Enterobactin C-glucosyltransferase (iroB) in Escherichia coli [A0A0H2V630]

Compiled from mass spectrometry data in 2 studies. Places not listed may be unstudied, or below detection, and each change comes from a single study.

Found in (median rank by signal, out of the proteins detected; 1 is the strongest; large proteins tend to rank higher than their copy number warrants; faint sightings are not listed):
biofilm (Proteus mirabilis with Escherichia coli with Enterococcus faecalis) [no. 1700 of 5700 (1 study)]
biofilm (Proteus mirabilis with Escherichia coli) [no. 1700 of 5300 (1 study)]

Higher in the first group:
fur deletion vs wild type, anaerobic growth [uropathogenic Escherichia coli CFT073 cells grown in MOPS glucose minimal medium]: 13000-fold (n=3)
fur ryhB double deletion vs wild type, anaerobic growth [uropathogenic Escherichia coli CFT073 cells grown in MOPS glucose minimal medium]: 7900-fold (n=3)
fur ryhB double deletion vs wild type, aerobic growth [uropathogenic Escherichia coli CFT073 cells grown in MOPS glucose minimal medium]: 22-fold (n=3)
aerobic vs anaerobic growth, wild type [uropathogenic Escherichia coli CFT073 cells grown in MOPS glucose minimal medium]: 150-fold (n=3)